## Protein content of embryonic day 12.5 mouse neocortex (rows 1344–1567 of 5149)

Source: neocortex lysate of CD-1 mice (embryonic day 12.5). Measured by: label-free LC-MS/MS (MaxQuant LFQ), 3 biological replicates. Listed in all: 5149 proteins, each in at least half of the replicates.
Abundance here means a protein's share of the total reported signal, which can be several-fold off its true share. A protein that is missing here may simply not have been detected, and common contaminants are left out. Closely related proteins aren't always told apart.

1344. Swi5 – DNA repair protein SWI5 homolog; 110 ppm
1345. Tjp2 – Tight junction protein 2; 110 ppm
1346. Cpsf3 – Cleavage and polyadenylation specificity factor subunit 3; 110 ppm
1347. Pola1 – DNA polymerase alpha catalytic subunit; 110 ppm
1348. Lsm4 – U6 snRNA-associated Sm-like protein LSm4; 110 ppm
1349. Tbl1x – F-box-like/WD repeat-containing protein TBL1X; 110 ppm
1350. Pgm3 – Phosphoacetylglucosamine mutase; 110 ppm
1351. Pitrm1 – Presequence protease, mitochondrial; 110 ppm
1352. Rap1gds1 – Rap1 GTPase-GDP dissociation stimulator 1; 110 ppm
1353. Sh3pxd2b – SH3 and PX domain-containing protein 2B; 110 ppm
1354. Heatr1 – HEAT repeat-containing protein 1; 110 ppm
1355. Rpl35 – Large ribosomal subunit protein uL29; 110 ppm
1356. Rfc1 – Replication factor C subunit 1; 110 ppm
1357. Acy1 – Aminoacylase-1; 110 ppm
1358. Rbm15 – RNA-binding protein 15; 110 ppm
1359. Tnpo3 – Transportin-3; 110 ppm
1360. Hdgfl2 – Hepatoma-derived growth factor-related protein 2; 110 ppm
1361. Hk1 – Hexokinase-1; 110 ppm
1362. Ppp2r1b – Serine/threonine-protein phosphatase 2A 65 kDa regulatory subunit A beta isoform; 110 ppm
1363. Ctsb – Cathepsin B; 110 ppm
1364. Clip2 – CAP-Gly domain-containing linker protein 2; 110 ppm
1365. Stxbp1 – Syntaxin-binding protein 1; 110 ppm
1366. Mtx2 – Metaxin-2; 110 ppm
1367. Txndc12 – Thioredoxin domain-containing protein 12; 110 ppm
1368. Prkar1a – cAMP-dependent protein kinase type I-alpha regulatory subunit; 110 ppm
1369. Ubxn1 – UBX domain-containing protein 1; 110 ppm
1370. Ash2l – Set1/Ash2 histone methyltransferase complex subunit ASH2; 110 ppm
1371. Gnas – Guanine nucleotide-binding protein G(s) subunit alpha isoforms short; 110 ppm
1372. Irgq – Immunity-related GTPase family Q protein; 110 ppm
1373. Dach1 – Dachshund homolog 1; 110 ppm
1374. Nit2 – Omega-amidase NIT2; 110 ppm
1375. Uqcrb – Cytochrome b-c1 complex subunit 7; 110 ppm
1376. Naa50 – N-alpha-acetyltransferase 50; 110 ppm
1377. Stub1 – E3 ubiquitin-protein ligase CHIP; 110 ppm
1378. Dnajb1 – DnaJ homolog subfamily B member 1; 110 ppm
1379. Usp39 – Ubiquitin carboxyl-terminal hydrolase 39; 110 ppm
1380. Asns – Asparagine synthetase [glutamine-hydrolyzing]; 110 ppm
1381. Ubap2 – Ubiquitin-associated protein 2; 110 ppm
1382. Ndufa9 – NADH dehydrogenase [ubiquinone] 1 alpha subcomplex subunit 9, mitochondrial; 110 ppm
1383. Hmbs – Porphobilinogen deaminase; 110 ppm
1384. Atp5pb – ATP synthase peripheral stalk subunit b, mitochondrial; 110 ppm
1385. Brd4 – Bromodomain-containing protein 4; 110 ppm
1386. Ints1 – Integrator complex subunit 1; 110 ppm
1387. Rrm2 – Ribonucleoside-diphosphate reductase subunit M2; 110 ppm
1388. Mtcl3 – Microtubule cross-linking factor 3; 110 ppm
1389. Idh3a – Isocitrate dehydrogenase [NAD] subunit alpha, mitochondrial; 110 ppm
1390. Ncoa5 – Nuclear receptor coactivator 5; 110 ppm
1391. Lypla1 – Acyl-protein thioesterase 1; 110 ppm
1392. Lsm7 – U6 snRNA-associated Sm-like protein LSm7; 110 ppm
1393. Nvl – Nuclear valosin-containing protein-like; 110 ppm
1394. Pih1d1 – PIH1 domain-containing protein 1; 110 ppm
1395. Nsd2 – Histone-lysine N-methyltransferase NSD2; 110 ppm
1396. Pak1 – Serine/threonine-protein kinase PAK 1; 110 ppm
1397. Hspg2 – Basement membrane-specific heparan sulfate proteoglycan core protein; 110 ppm
1398. Ncbp2 – Nuclear cap-binding protein subunit 2; 110 ppm
1399. Irf2bpl – Probable E3 ubiquitin-protein ligase IRF2BPL; 110 ppm
1400. Aqr – RNA helicase aquarius; 110 ppm
1401. Cdc42bpb – Serine/threonine-protein kinase MRCK beta; 110 ppm
1402. Rasa1 – Ras GTPase-activating protein 1; 110 ppm
1403. Ahnak – AHNAK nucleoprotein; 110 ppm
1404. Cyrib – CYFIP-related Rac1 interactor B; 110 ppm
1405. Atox1 – Copper transport protein ATOX1; 110 ppm
1406. Mpped2 – Metallophosphoesterase MPPED2; 110 ppm
1407. Cadps – Calcium-dependent secretion activator 1; 110 ppm
1408. Ppp1cc – Serine/threonine-protein phosphatase PP1-gamma catalytic subunit; 110 ppm
1409. Mdk – Midkine; 100 ppm
1410. Cwc15 – Spliceosome-associated protein CWC15 homolog; 100 ppm
1411. Nudt16l1 – Tudor-interacting repair regulator protein; 100 ppm
1412. Wdr6 – tRNA (34-2'-O)-methyltransferase regulator WDR6; 100 ppm
1413. Psme3ip1 – PSME3-interacting protein; 100 ppm
1414. Nudcd3 – NudC domain-containing protein 3; 100 ppm
1415. Grcc10 – Protein C10; 100 ppm
1416. Sbds – Ribosome maturation protein SBDS; 100 ppm
1417. Zmym4 – Zinc finger MYM-type protein 4; 100 ppm
1418. Ube2g1 – Ubiquitin-conjugating enzyme E2 G1; 100 ppm
1419. Snx5 – Sorting nexin-5; 100 ppm
1420. Maged2 – Melanoma-associated antigen D1; 100 ppm
1421. Ppp5c – Serine/threonine-protein phosphatase 5; 100 ppm
1422. Alcam – CD166 antigen; 100 ppm
1423. Epb41l2 – Band 4.1-like protein 2; 100 ppm
1424. Anxa6 – Annexin A6; 100 ppm
1425. Poldip3 – Polymerase delta-interacting protein 3; 100 ppm
1426. Rcor2 – REST corepressor 2; 100 ppm
1427. Acaa1a/Acaa1b – 3-ketoacyl-CoA thiolase A, peroxisomal; 100 ppm
1428. Lypla2 – Acyl-protein thioesterase 2; 100 ppm
1429. Epm2aip1 – EPM2A-interacting protein 1; 100 ppm
1430. Sf3a2 – Splicing factor 3A subunit 2; 100 ppm
1431. Rbm12 – RNA-binding protein 12; 100 ppm
1432. Armc8 – Armadillo repeat-containing protein 8; 100 ppm
1433. Grhpr – Glyoxylate reductase/hydroxypyruvate reductase; 100 ppm
1434. Qdpr – Dihydropteridine reductase; 100 ppm
1435. Khdrbs3 – KH domain-containing, RNA-binding, signal transduction-associated protein 3; 100 ppm
1436. Rock2 – Rho-associated protein kinase 2; 100 ppm
1437. Ndufv1 – NADH dehydrogenase [ubiquinone] flavoprotein 1, mitochondrial; 100 ppm
1438. Scaf8 – SR-related and CTD-associated factor 8; 100 ppm
1439. Cdc40 – Pre-mRNA-processing factor 17; 100 ppm
1440. Thoc1 – THO complex subunit 1; 100 ppm
1441. Lbr – Delta(14)-sterol reductase LBR; 100 ppm
1442. Hdgfl3 – Hepatoma-derived growth factor-related protein 3; 100 ppm
1443. Rpa2 – Replication protein A 32 kDa subunit; 100 ppm
1444. Champ1 – Chromosome alignment-maintaining phosphoprotein 1; 100 ppm
1445. Zpr1 – Zinc finger protein ZPR1; 100 ppm
1446. Arvcf – Splicing regulator ARVCF; 100 ppm
1447. Pogz – Pogo transposable element with ZNF domain; 100 ppm
1448. Vps18 – Vacuolar protein sorting-associated protein 18 homolog; 100 ppm
1449. Ykt6 – Synaptobrevin homolog YKT6; 100 ppm
1450. Dnph1 – 5-hydroxymethyl-dUMP N-hydrolase; 100 ppm
1451. Rbp1 – Retinol-binding protein 1; 100 ppm
1452. Txndc17 – Thioredoxin domain-containing protein 17; 100 ppm
1453. Nup37 – Nucleoporin Nup37; 100 ppm
1454. Dhrs4 – Dehydrogenase/reductase SDR family member 4; 100 ppm
1455. Dicer1 – Endoribonuclease Dicer; 99 ppm
1456. Akt1 – RAC-alpha serine/threonine-protein kinase; 99 ppm
1457. Mrto4 – mRNA turnover protein 4 homolog; 99 ppm
1458. Srsf5 – Serine/arginine-rich splicing factor 5; 99 ppm
1459. Acyp1 – Acylphosphatase-1; 99 ppm
1460. Creb1 – Cyclic AMP-responsive element-binding protein 1; 99 ppm
1461. Lancl1 – Glutathione S-transferase LANCL1; 99 ppm
1462. Atm – Serine-protein kinase ATM; 99 ppm
1463. Grb10 – Growth factor receptor-bound protein 10; 99 ppm
1464. Src – Proto-oncogene tyrosine-protein kinase Src; 99 ppm
1465. Hspa14 – Heat shock 70 kDa protein 14; 99 ppm
1466. Snrpg – Small nuclear ribonucleoprotein G; 98 ppm
1467. Akr7a2 – Aflatoxin B1 aldehyde reductase member 2; 98 ppm
1468. Psme4 – Proteasome activator complex subunit 4; 98 ppm
1469. Fkbp5 – Peptidyl-prolyl cis-trans isomerase FKBP5; 98 ppm
1470. Sucla2 – Succinate--CoA ligase [ADP-forming] subunit beta, mitochondrial; 98 ppm
1471. Nudcd1 – NudC domain-containing protein 1; 98 ppm
1472. Gstm1 – Glutathione S-transferase Mu 1; 98 ppm
1473. Tsc22d1 – TSC22 domain family protein 1; 98 ppm
1474. Trim56 – E3 ubiquitin-protein ligase TRIM56; 98 ppm
1475. Lztfl1 – Leucine zipper transcription factor-like protein 1; 98 ppm
1476. Nckap1 – Nck-associated protein 1; 98 ppm
1477. Smarcd1 – SWI/SNF-related matrix-associated actin-dependent regulator of chromatin subfamily D member 1; 97 ppm
1478. Rad21 – Double-strand-break repair protein rad21 homolog; 97 ppm
1479. Epb41l3 – Band 4.1-like protein 3; 97 ppm
1480. Trnt1 – CCA tRNA nucleotidyltransferase 1, mitochondrial; 97 ppm
1481. Ahcyl1 – S-adenosylhomocysteine hydrolase-like protein 1; 97 ppm
1482. Gtf3c1 – General transcription factor 3C polypeptide 1; 97 ppm
1483. Hk2 – Hexokinase-2; 97 ppm
1484. Dlgap4 – Disks large-associated protein 4; 97 ppm
1485. Sfr1 – Swi5-dependent recombination DNA repair protein 1 homolog; 97 ppm
1486. Nup50 – Nuclear pore complex protein Nup50; 97 ppm
1487. Aifm1 – Apoptosis-inducing factor 1, mitochondrial; 96 ppm
1488. Rbm10 – RNA-binding protein 10; 96 ppm
1489. Nisch – Nischarin; 96 ppm
1490. Dpy30 – Protein dpy-30 homolog; 96 ppm
1491. Baz1b – Tyrosine-protein kinase BAZ1B; 96 ppm
1492. Map1a – Microtubule-associated protein 1A; 96 ppm
1493. Tmod3 – Tropomodulin-3; 96 ppm
1494. Dynll2 – Dynein light chain 2, cytoplasmic; 96 ppm
1495. Apoe – Apolipoprotein E; 96 ppm
1496. Pus7 – Pseudouridylate synthase 7 homolog; 96 ppm
1497. Ufl1 – E3 UFM1-protein ligase 1; 96 ppm
1498. Nfix – Nuclear factor 1; 95 ppm
1499. Prrc2b – Proline-rich coiled-coil 2B; 95 ppm
1500. Prrc2a – Protein PRRC2A; 95 ppm
1501. Sox5 – Transcription factor SOX-5; 95 ppm
1502. Rnf114 – E3 ubiquitin-protein ligase RNF114; 95 ppm
1503. Eif4g3 – Eukaryotic translation initiation factor 4 gamma 3; 95 ppm
1504. Thumpd1 – THUMP domain-containing protein 1; 94 ppm
1505. Fmr1 – Fragile X messenger ribonucleoprotein 1; 94 ppm
1506. Pfdn4 – Prefoldin subunit 4; 94 ppm
1507. Ap2s1 – AP-2 complex subunit sigma; 94 ppm
1508. Ehmt2 – Histone-lysine N-methyltransferase EHMT2; 94 ppm
1509. Garre1 – Granule associated Rac and RHOG effector 1; 94 ppm
1510. Rpl14 – Large ribosomal subunit protein eL14; 94 ppm
1511. Topbp1 – DNA topoisomerase 2-binding protein 1; 94 ppm
1512. Xrcc5 – X-ray repair cross-complementing protein 5; 94 ppm
1513. Stk24 – Serine/threonine-protein kinase 24; 93 ppm
1514. Snap47 – Synaptosomal-associated protein 47; 93 ppm
1515. Pnp – Purine nucleoside phosphorylase; 93 ppm
1516. Tmed10 – Transmembrane emp24 domain-containing protein 10; 93 ppm
1517. Tbr1 – T-box brain protein 1; 93 ppm
1518. Vapa – Vesicle-associated membrane protein-associated protein A; 93 ppm
1519. Hgs – Hepatocyte growth factor-regulated tyrosine kinase substrate; 93 ppm
1520. Lzic – Protein LZIC; 93 ppm
1521. Aldh9a1 – 4-trimethylaminobutyraldehyde dehydrogenase; 93 ppm
1522. Rttn – Rotatin; 93 ppm
1523. Tubg1/Tubg2 – Tubulin gamma-1 chain; 93 ppm
1524. Ubl4a – Ubiquitin-like protein 4A; 93 ppm
1525. Tcof1 – Treacle protein; 93 ppm
1526. Ppp1r10 – Serine/threonine-protein phosphatase 1 regulatory subunit 10; 92 ppm
1527. Mtor – Serine/threonine-protein kinase mTOR; 92 ppm
1528. Apeh – Acylamino-acid-releasing enzyme; 92 ppm
1529. Gtf2f2 – General transcription factor IIF subunit 2; 92 ppm
1530. Dnajc13 – DnaJ heat shock protein family (Hsp40) member C13; 92 ppm
1531. Qrich1 – Transcriptional regulator QRICH1; 92 ppm
1532. Map1s – Microtubule-associated protein 1S; 92 ppm
1533. Plxna2 – Plexin-A2; 92 ppm
1534. Stx12 – Syntaxin-12; 92 ppm
1535. Zc3hav1l – Zinc finger CCCH-type antiviral protein 1-like; 92 ppm
1536. Anapc2 – Anaphase-promoting complex subunit 2; 92 ppm
1537. Hook3 – Protein Hook homolog 3; 92 ppm
1538. Pgam5 – Serine/threonine-protein phosphatase PGAM5, mitochondrial; 91 ppm
1539. Pcbp4 – Poly(rC)-binding protein 4; 91 ppm
1540. Copz1 – Coatomer subunit zeta-1; 91 ppm
1541. Wbp2 – WW domain-binding protein 2; 91 ppm
1542. Ndufa8 – NADH dehydrogenase [ubiquinone] 1 alpha subcomplex subunit 8; 90 ppm
1543. Rnf20 – E3 ubiquitin-protein ligase BRE1A; 90 ppm
1544. Usp4 – Ubiquitin carboxyl-terminal hydrolase 4; 90 ppm
1545. Rab1b – Ras-related protein Rab-1B; 90 ppm
1546. Cip2a – Protein CIP2A; 90 ppm
1547. Gigyf2 – GRB10-interacting GYF protein 2; 90 ppm
1548. Sin3a – Paired amphipathic helix protein Sin3a; 90 ppm
1549. Fip1l1 – Pre-mRNA 3'-end-processing factor FIP1; 90 ppm
1550. Abcd3 – ATP-binding cassette sub-family D member 3; 90 ppm
1551. Ndufs2 – NADH dehydrogenase [ubiquinone] iron-sulfur protein 2, mitochondrial; 90 ppm
1552. Dck – Deoxycytidine kinase; 89 ppm
1553. Prkar2a – cAMP-dependent protein kinase type II-alpha regulatory subunit; 89 ppm
1554. Trap1 – Heat shock protein 75 kDa, mitochondrial; 89 ppm
1555. Ufd1 – Ubiquitin recognition factor in ER-associated degradation protein 1; 89 ppm
1556. Atp1b3 – Sodium/potassium-transporting ATPase subunit beta-3; 89 ppm
1557. Nup54 – Nuclear pore complex protein Nup54; 89 ppm
1558. Camk2b – Calcium/calmodulin-dependent protein kinase type II subunit beta; 89 ppm
1559. Tsnax – Translin-associated protein X; 89 ppm
1560. Rabggta – Geranylgeranyl transferase type-2 subunit alpha; 89 ppm
1561. Ubr7 – Putative E3 ubiquitin-protein ligase UBR7; 88 ppm
1562. Cyp51a1 – Lanosterol 14-alpha demethylase; 88 ppm
1563. Atp5pf – ATP synthase peripheral stalk subunit F6, mitochondrial; 88 ppm
1564. Nudt2 – Bis(5'-nucleosyl)-tetraphosphatase [asymmetrical]; 88 ppm
1565. Rsu1 – Ras suppressor protein 1; 88 ppm
1566. Golgb1 – Golgin B1; 88 ppm
1567. Srsf4 – Serine/arginine-rich splicing factor 4; 88 ppm